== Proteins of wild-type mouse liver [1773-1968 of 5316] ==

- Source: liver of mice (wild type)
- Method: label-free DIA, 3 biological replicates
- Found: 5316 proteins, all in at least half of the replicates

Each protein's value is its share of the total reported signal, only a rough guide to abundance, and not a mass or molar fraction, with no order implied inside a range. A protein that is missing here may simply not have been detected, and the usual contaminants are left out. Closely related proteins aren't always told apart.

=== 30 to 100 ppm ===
{"symbol": "Aarsd1", "accession": "Q3THG9", "description": "Alanyl-tRNA editing protein Aarsd1"}
{"symbol": "Abcb10", "accession": "Q9JI39", "description": "ATP-binding cassette sub-family B member 10, mitochondrial"}
{"symbol": "Abcf1", "accession": "Q6P542", "description": "ATP-binding cassette sub-family F member 1"}
{"symbol": "Abhd3", "accession": "Q91ZH7", "description": "Phospholipase ABHD3"}
{"symbol": "Acin1", "accession": "Q9JIX8", "description": "Apoptotic chromatin condensation inducer in the nucleus"}
{"symbol": "Acox3", "accession": "Q9EPL9", "description": "Peroxisomal acyl-coenzyme A oxidase 3"}
{"symbol": "Acp2", "accession": "P24638", "description": "Lysosomal acid phosphatase"}
{"symbol": "Acp5", "accession": "Q05117", "description": "Tartrate-resistant acid phosphatase type 5"}
{"symbol": "Acp6", "accession": "Q8BP40", "description": "Lysophosphatidic acid phosphatase type 6"}
{"symbol": "Acsl4", "accession": "Q9QUJ7", "description": "Long-chain-fatty-acid--CoA ligase 4"}
{"symbol": "Actr1b", "accession": "Q8R5C5", "description": "Beta-centractin"}
{"symbol": "Afg3l2", "accession": "Q8JZQ2", "description": "Mitochondrial inner membrane m-AAA protease component AFG3L2"}
{"symbol": "Agk", "accession": "Q9ESW4", "description": "Acylglycerol kinase, mitochondrial"}
{"symbol": "Akt2", "accession": "Q60823", "description": "RAC-beta serine/threonine-protein kinase"}
{"symbol": "Aldh16a1", "accession": "Q571I9", "description": "Aldehyde dehydrogenase family 16 member A1"}
{"symbol": "Alg2", "accession": "Q9DBE8", "description": "Alpha-1,3/1,6-mannosyltransferase ALG2"}
{"symbol": "Anxa1", "accession": "P10107", "description": "Annexin A1"}
{"symbol": "Api5", "accession": "O35841", "description": "Apoptosis inhibitor 5"}
{"symbol": "Arl1", "accession": "P61211", "description": "ADP-ribosylation factor-like protein 1"}
{"symbol": "Atp5mj", "accession": "P56379", "description": "ATP synthase F(0) complex subunit j, mitochondrial"}
{"symbol": "Atp6v1e1", "accession": "P50518", "description": "V-type proton ATPase subunit E 1"}
{"symbol": "Atxn10", "accession": "P28658", "description": "Ataxin-10"}
{"symbol": "Atxn2", "accession": "O70305", "description": "Ataxin-2"}
{"symbol": "Azgp1", "accession": "Q64726", "description": "Zinc-alpha-2-glycoprotein"}
{"symbol": "Babam1", "accession": "Q3UI43", "description": "BRISC and BRCA1-A complex member 1"}
{"symbol": "Bak1", "accession": "O08734", "description": "Bcl-2 homologous antagonist/killer"}
{"symbol": "Bclaf1", "accession": "Q8K019", "description": "Bcl-2-associated transcription factor 1"}
{"symbol": "Bgn", "accession": "P28653", "description": "Biglycan"}
{"symbol": "Blvra", "accession": "Q9CY64", "description": "Biliverdin reductase A"}
{"symbol": "Bri3bp", "accession": "Q8BXV2", "description": "BRI3-binding protein"}
{"symbol": "C1qbp", "accession": "O35658", "description": "Complement component 1 Q subcomponent-binding protein, mitochondrial"}
{"symbol": "Cask", "accession": "O70589", "description": "Peripheral plasma membrane protein CASK"}
{"symbol": "Cast", "accession": "P51125", "description": "Calpastatin"}
{"symbol": "Ccdc25", "accession": "Q78PG9", "description": "Coiled-coil domain-containing protein 25"}
{"symbol": "Ccs", "accession": "Q9WU84", "description": "Copper chaperone for superoxide dismutase"}
{"symbol": "Cdc37", "accession": "Q61081", "description": "Hsp90 co-chaperone Cdc37"}
{"symbol": "Chd4", "accession": "Q6PDQ2", "description": "Chromodomain-helicase-DNA-binding protein 4"}
{"symbol": "Clint1", "accession": "Q99KN9", "description": "Clathrin interactor 1"}
{"symbol": "Cnbp", "accession": "P53996", "description": "CCHC-type zinc finger nucleic acid binding protein"}
{"symbol": "Coro1a", "accession": "O89053", "description": "Coronin-1A"}
{"symbol": "Cotl1", "accession": "Q9CQI6", "description": "Coactosin-like protein"}
{"symbol": "Cox19", "accession": "Q8K0C8", "description": "Cytochrome c oxidase assembly protein COX19"}
{"symbol": "Cox20", "accession": "Q9D7J4", "description": "Cytochrome c oxidase assembly protein COX20, mitochondrial"}
{"symbol": "Crat", "accession": "P47934", "description": "Carnitine O-acetyltransferase"}
{"symbol": "Crls1", "accession": "Q80ZM8", "description": "Cardiolipin synthase (CMP-forming)"}
{"symbol": "Csnk1a1", "accession": "Q8BK63", "description": "Casein kinase I isoform alpha"}
{"symbol": "Cyp39a1", "accession": "Q9JKJ9", "description": "24-hydroxycholesterol 7-alpha-hydroxylase"}
{"symbol": "Cyp7b1", "accession": "Q60991", "description": "Cytochrome P450 7B1"}
{"symbol": "Dcaf11", "accession": "Q91VU6", "description": "DDB1- and CUL4-associated factor 11"}
{"symbol": "Dctn2", "accession": "Q99KJ8", "description": "Dynactin subunit 2"}
{"symbol": "Ddx42", "accession": "Q810A7", "description": "ATP-dependent RNA helicase DDX42"}
{"symbol": "Diaph1", "accession": "O08808", "description": "Protein diaphanous homolog 1"}
{"symbol": "Dsc2", "accession": "P55292", "description": "Desmocollin-2"}
{"symbol": "Dsg2", "accession": "O55111", "description": "Desmoglein-2"}
{"symbol": "Dsp", "accession": "E9Q557", "description": "Desmoplakin"}
{"symbol": "Elavl1", "accession": "P70372", "description": "ELAV-like protein 1"}
{"symbol": "Enpp1", "accession": "P06802", "description": "Ectonucleotide pyrophosphatase/phosphodiesterase family member 1"}
{"symbol": "Epb41l5", "accession": "Q8BGS1", "description": "Band 4.1-like protein 5"}
{"symbol": "Etnk2", "accession": "A7MCT6", "description": "Ethanolamine kinase 2"}
{"symbol": "Faf1", "accession": "P54731", "description": "FAS-associated factor 1"}
{"symbol": "Fau", "accession": "P62862", "description": "Ubiquitin-like FUBI-ribosomal protein eS30 fusion protein"}
{"symbol": "Fbxo22", "accession": "Q78JE5", "description": "F-box only protein 22"}
{"symbol": "Flad1", "accession": "Q8R123", "description": "FAD synthase"}
{"symbol": "Flot1", "accession": "O08917", "description": "Flotillin-1"}
{"symbol": "Flot2", "accession": "Q60634", "description": "Flotillin-2"}
{"symbol": "G6pdx", "accession": "Q00612", "description": "Glucose-6-phosphate 1-dehydrogenase X"}
{"symbol": "Gbp7", "accession": "Q91Z40", "description": "Guanylate-binding protein 7"}
{"symbol": "Gfm2", "accession": "Q8R2Q4", "description": "Ribosome-releasing factor 2, mitochondrial"}
{"symbol": "Glrx5", "accession": "Q80Y14", "description": "Glutaredoxin-related protein 5, mitochondrial"}
{"symbol": "Gltpd2", "accession": "Q8K0R6", "description": "Glycolipid transfer protein domain-containing protein 2"}
{"symbol": "Gmpr2", "accession": "Q99L27", "description": "GMP reductase 2"}
{"symbol": "Gnb2", "accession": "P62880", "description": "Guanine nucleotide-binding protein G(I)/G(S)/G(T) subunit beta-2"}
{"symbol": "Grk5", "accession": "Q8VEB1", "description": "G protein-coupled receptor kinase 5"}
{"symbol": "Guf1", "accession": "Q8C3X4", "description": "Translation factor Guf1, mitochondrial"}
{"symbol": "Hacd2", "accession": "Q9D3B1", "description": "Very-long-chain (3R)-3-hydroxyacyl-CoA dehydratase 2"}
{"symbol": "Helz2", "accession": "E9QAM5", "description": "3'-5' exoribonuclease HELZ2"}
{"symbol": "Hnrnpa0", "accession": "Q9CX86", "description": "Heterogeneous nuclear ribonucleoprotein A0"}
{"symbol": "Hsd3b7", "accession": "Q9EQC1", "description": "3 beta-hydroxysteroid dehydrogenase type 7"}
{"symbol": "Hspbp1", "accession": "Q99P31", "description": "Hsp70-binding protein 1"}
{"symbol": "Ilf3", "accession": "Q9Z1X4", "description": "Interleukin enhancer-binding factor 3"}
{"symbol": "Ilk", "accession": "O55222", "description": "Scaffold protein ILK"}
{"symbol": "Impa1", "accession": "O55023", "description": "Inositol monophosphatase 1"}
{"symbol": "Ipo5", "accession": "Q8BKC5", "description": "Importin-5"}
{"symbol": "Kctd12", "accession": "Q6WVG3", "description": "BTB/POZ domain-containing protein KCTD12"}
{"symbol": "Lamp1", "accession": "P11438", "description": "Lysosome-associated membrane glycoprotein 1"}
{"symbol": "Larp1", "accession": "Q6ZQ58", "description": "La-related protein 1"}
{"symbol": "Lclat1", "accession": "Q3UN02", "description": "Lysocardiolipin acyltransferase 1"}
{"symbol": "Lsm4", "accession": "Q9QXA5", "description": "U6 snRNA-associated Sm-like protein LSm4"}
{"symbol": "Lsr", "accession": "Q99KG5", "description": "Lipolysis-stimulated lipoprotein receptor"}
{"symbol": "Man2b2", "accession": "O54782", "description": "Epididymis-specific alpha-mannosidase"}
{"symbol": "Manba", "accession": "Q8K2I4", "description": "Beta-mannosidase"}
{"symbol": "Mipep", "accession": "A6H611", "description": "Mitochondrial intermediate peptidase"}
{"symbol": "Mocs2", "accession": "Q9Z223", "description": "Molybdopterin synthase catalytic subunit"}
{"symbol": "Mov10", "accession": "P23249", "description": "Putative helicase MOV-10"}
{"symbol": "Mrpl16", "accession": "Q99N93", "description": "Large ribosomal subunit protein uL16m"}
{"symbol": "Mrpl21", "accession": "Q9D1N9", "description": "Large ribosomal subunit protein bL21m"}
{"symbol": "Mrpl28", "accession": "Q9D1B9", "description": "Large ribosomal subunit protein bL28m"}
{"symbol": "Mrpl41", "accession": "Q9CQN7", "description": "Large ribosomal subunit protein mL41"}
{"symbol": "Mrpl53", "accession": "Q9D1H8", "description": "Large ribosomal subunit protein mL53"}
{"symbol": "Mrpl9", "accession": "Q99N94", "description": "Large ribosomal subunit protein bL9m"}
{"symbol": "Mrps2", "accession": "Q924T2", "description": "Small ribosomal subunit protein uS2m"}
{"symbol": "Mrps30", "accession": "Q9D0G0", "description": "Large ribosomal subunit protein mL65"}
{"symbol": "Mrps31", "accession": "Q61733", "description": "Small ribosomal subunit protein mS31"}
{"symbol": "Mrps35", "accession": "Q8BJZ4", "description": "Small ribosomal subunit protein mS35"}
{"symbol": "Msrb1", "accession": "Q9JLC3", "description": "Methionine-R-sulfoxide reductase B1"}
{"symbol": "Mtfr1l", "accession": "Q9CWE0", "description": "Mitochondrial fission regulator 1-like"}
{"symbol": "Mthfs", "accession": "Q9D110", "description": "5-formyltetrahydrofolate cyclo-ligase"}
{"symbol": "Nae1", "accession": "Q8VBW6", "description": "NEDD8-activating enzyme E1 regulatory subunit"}
{"symbol": "Nap1l1", "accession": "P28656", "description": "Nucleosome assembly protein 1-like 1"}
{"symbol": "Nceh1", "accession": "Q8BLF1", "description": "Neutral cholesterol ester hydrolase 1"}
{"symbol": "Ndufa6", "accession": "Q9CQZ5", "description": "NADH dehydrogenase [ubiquinone] 1 alpha subcomplex subunit 6"}
{"symbol": "Ndufv3", "accession": "Q8BK30", "description": "NADH dehydrogenase [ubiquinone] flavoprotein 3, mitochondrial"}
{"symbol": "Nfia", "accession": "Q02780", "description": "Nuclear factor 1 A-type"}
{"symbol": "Nln", "accession": "Q91YP2", "description": "Neurolysin, mitochondrial"}
{"symbol": "Nmi", "accession": "O35309", "description": "N-myc-interactor"}
{"symbol": "Nudcd1", "accession": "Q6PIP5", "description": "NudC domain-containing protein 1"}
{"symbol": "Nup93", "accession": "Q8BJ71", "description": "Nuclear pore complex protein Nup93"}
{"symbol": "Osbpl9", "accession": "A2A8Z1", "description": "Oxysterol-binding protein-related protein 9"}
{"symbol": "Pacsin3", "accession": "Q99JB8", "description": "Protein kinase C and casein kinase II substrate protein 3"}
{"symbol": "Paqr9", "accession": "Q6TCG2", "description": "Membrane progesterone receptor epsilon"}
{"symbol": "Parp1", "accession": "P11103", "description": "Poly [ADP-ribose] polymerase 1"}
{"symbol": "Parp3", "accession": "Q3ULW8", "description": "Protein mono-ADP-ribosyltransferase PARP3"}
{"symbol": "Pdhx", "accession": "Q8BKZ9", "description": "Pyruvate dehydrogenase protein X component, mitochondrial"}
{"symbol": "Pdk2", "accession": "Q9JK42", "description": "[Pyruvate dehydrogenase (acetyl-transferring)] kinase isozyme 2, mitochondrial"}
{"symbol": "Pdlim1", "accession": "O70400", "description": "PDZ and LIM domain protein 1"}
{"symbol": "Pdxdc1", "accession": "Q99K01", "description": "Pyridoxal-dependent decarboxylase domain-containing protein 1"}
{"symbol": "Pex1", "accession": "Q5BL07", "description": "Peroxisomal ATPase PEX1"}
{"symbol": "Pf4", "accession": "Q9Z126", "description": "Platelet factor 4"}
{"symbol": "Pfas", "accession": "Q5SUR0", "description": "Phosphoribosylformylglycinamidine synthase"}
{"symbol": "Pfkfb2", "accession": "P70265", "description": "6-phosphofructo-2-kinase/fructose-2,6-bisphosphatase 2"}
{"symbol": "Phkb", "accession": "Q7TSH2", "description": "Phosphorylase b kinase regulatory subunit beta"}
{"symbol": "Pitpnc1", "accession": "Q8K4R4", "description": "Cytoplasmic phosphatidylinositol transfer protein 1"}
{"symbol": "Pkp2", "accession": "Q9CQ73", "description": "Plakophilin-2"}
{"symbol": "Ppp2cb", "accession": "P62715", "description": "Serine/threonine-protein phosphatase 2A catalytic subunit beta isoform"}
{"symbol": "Ppp2r5e", "accession": "Q61151", "description": "Serine/threonine-protein phosphatase 2A 56 kDa regulatory subunit epsilon isoform"}
{"symbol": "Prkab1", "accession": "Q9R078", "description": "5'-AMP-activated protein kinase subunit beta-1"}
{"symbol": "Prkag1", "accession": "O54950", "description": "5'-AMP-activated protein kinase subunit gamma-1"}
{"symbol": "Prpsap2", "accession": "Q8R574", "description": "Phosphoribosyl pyrophosphate synthase-associated protein 2"}
{"symbol": "Psip1", "accession": "Q99JF8", "description": "PC4 and SFRS1-interacting protein"}
{"symbol": "Psmb7", "accession": "P70195", "description": "Proteasome subunit beta type-7"}
{"symbol": "Psmd8", "accession": "Q9CX56", "description": "26S proteasome non-ATPase regulatory subunit 8"}
{"symbol": "Ptgr2", "accession": "Q8VDQ1", "description": "Prostaglandin reductase 2"}
{"symbol": "Ptma", "accession": "P26350", "description": "Prothymosin alpha"}
{"symbol": "Puf60", "accession": "Q3UEB3", "description": "Poly(U)-binding-splicing factor PUF60"}
{"symbol": "Pygb", "accession": "Q8CI94", "description": "Glycogen phosphorylase, brain form"}
{"symbol": "Q8WUR0", "accession": "Q8WUR0", "description": "Protein C19orf12 homolog"}
{"symbol": "Rab5a", "accession": "Q9CQD1", "description": "Ras-related protein Rab-5A"}
{"symbol": "Ralb", "accession": "Q9JIW9", "description": "Ras-related protein Ral-B"}
{"symbol": "Rbp1", "accession": "Q00915", "description": "Retinol-binding protein 1"}
{"symbol": "RTRAF", "accession": "Q9CQE8", "description": "RNA transcription, translation and transport factor protein"}
{"symbol": "Sarnp", "accession": "Q9D1J3", "description": "SAP domain-containing ribonucleoprotein"}
{"symbol": "Scaf8", "accession": "Q6DID3", "description": "SR-related and CTD-associated factor 8"}
{"symbol": "Scpep1", "accession": "Q920A5", "description": "Retinoid-inducible serine carboxypeptidase"}
{"symbol": "Selenot", "accession": "P62342", "description": "Thioredoxin reductase-like selenoprotein T"}
{"symbol": "Sephs1", "accession": "Q8BH69", "description": "Selenide, water dikinase 1"}
{"symbol": "Serpina6", "accession": "Q06770", "description": "Corticosteroid-binding globulin"}
{"symbol": "Serping1", "accession": "P97290", "description": "Plasma protease C1 inhibitor"}
{"symbol": "Setd3", "accession": "Q91WC0", "description": "Actin-histidine N-methyltransferase"}
{"symbol": "Sf3a3", "accession": "Q9D554", "description": "Splicing factor 3A subunit 3"}
{"symbol": "Sgta", "accession": "Q8BJU0", "description": "Small glutamine-rich tetratricopeptide repeat-containing protein alpha"}
{"symbol": "Slc1a2", "accession": "P43006", "description": "Excitatory amino acid transporter 2"}
{"symbol": "Slc35a3", "accession": "Q8R1T4", "description": "UDP-N-acetylglucosamine transporter"}
{"symbol": "Slmap", "accession": "Q3URD3", "description": "Sarcolemmal membrane-associated protein"}
{"symbol": "Snrpd2", "accession": "P62317", "description": "Small nuclear ribonucleoprotein Sm D2"}
{"symbol": "Snx12", "accession": "O70493", "description": "Sorting nexin-12"}
{"symbol": "Snx2", "accession": "Q9CWK8", "description": "Sorting nexin-2"}
{"symbol": "Snx5", "accession": "Q9D8U8", "description": "Sorting nexin-5"}
{"symbol": "Srprb", "accession": "P47758", "description": "Signal recognition particle receptor subunit beta"}
{"symbol": "Ssrp1", "accession": "Q08943", "description": "FACT complex subunit SSRP1"}
{"symbol": "Stau1", "accession": "Q9Z108", "description": "Double-stranded RNA-binding protein Staufen homolog 1"}
{"symbol": "Sub1", "accession": "P11031", "description": "Activated RNA polymerase II transcriptional coactivator p15"}
{"symbol": "Sypl1", "accession": "O09117", "description": "Synaptophysin-like protein 1"}
{"symbol": "Tbca", "accession": "P48428", "description": "Tubulin-specific chaperone A"}
{"symbol": "Tbl1xr1", "accession": "Q8BHJ5", "description": "F-box-like/WD repeat-containing protein TBL1XR1"}
{"symbol": "Tfr2", "accession": "Q9JKX3", "description": "Transferrin receptor protein 2"}
{"symbol": "Th", "accession": "P24529", "description": "Tyrosine 3-monooxygenase"}
{"symbol": "Timm10", "accession": "P62073", "description": "Mitochondrial import inner membrane translocase subunit Tim10"}
{"symbol": "Tmem160", "accession": "Q9D938", "description": "Transmembrane protein 160"}
{"symbol": "Tollip", "accession": "Q9QZ06", "description": "Toll-interacting protein"}
{"symbol": "Tomm34", "accession": "Q9CYG7", "description": "Mitochondrial import receptor subunit TOM34"}
{"symbol": "Tomm70", "accession": "Q9CZW5", "description": "Mitochondrial import receptor subunit TOM70"}
{"symbol": "Trmt10c", "accession": "Q3UFY8", "description": "tRNA methyltransferase 10 homolog C"}
{"symbol": "Txndc15", "accession": "Q6P6J9", "description": "Thioredoxin domain-containing protein 15"}
{"symbol": "Ube4a", "accession": "E9Q735", "description": "Ubiquitin conjugation factor E4 A"}
{"symbol": "Uchl5", "accession": "Q9WUP7", "description": "Ubiquitin carboxyl-terminal hydrolase isozyme L5"}
{"symbol": "Ufl1", "accession": "Q8CCJ3", "description": "E3 UFM1-protein ligase 1"}
{"symbol": "Vmp1", "accession": "Q99KU0", "description": "Vacuole membrane protein 1"}
{"symbol": "Vnn1", "accession": "Q9Z0K8", "description": "Pantetheinase"}
{"symbol": "Vps11", "accession": "Q91W86", "description": "Vacuolar protein sorting-associated protein 11 homolog"}
{"symbol": "Vps33a", "accession": "Q9D2N9", "description": "Vacuolar protein sorting-associated protein 33A"}
{"symbol": "Vps36", "accession": "Q91XD6", "description": "Vacuolar protein-sorting-associated protein 36"}
{"symbol": "Wars1", "accession": "P32921", "description": "Tryptophan--tRNA ligase, cytoplasmic"}
{"symbol": "Wdr77", "accession": "Q99J09", "description": "Methylosome protein WDR77"}
{"symbol": "Xirp2", "accession": "Q4U4S6", "description": "Xin actin-binding repeat-containing protein 2"}
{"symbol": "Zbtb20", "accession": "Q8K0L9", "description": "Zinc finger and BTB domain-containing protein 20"}
{"symbol": "Znf207", "accession": "Q9JMD0", "description": "BUB3-interacting and GLEBS motif-containing protein ZNF207"}